**RBM12B, RNA binding motif protein 12B, Chlorocebus sabaeus [A0A0D9SB57]**

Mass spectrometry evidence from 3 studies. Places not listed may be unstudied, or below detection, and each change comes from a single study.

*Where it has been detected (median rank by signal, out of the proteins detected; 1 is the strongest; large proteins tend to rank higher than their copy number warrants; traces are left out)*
- COS-7 cells [no. 2500 of 7900 (1 study)]
- Vero E6 cells [no. 3300 of 5100 (2 studies, 2400 to 4200)]
- Vero E6 cells (Chlorocebus sabaeus with Severe acute respiratory syndrome coronavirus 2) [no. 3400 of 5200 (2 studies, 2800 to 4100)]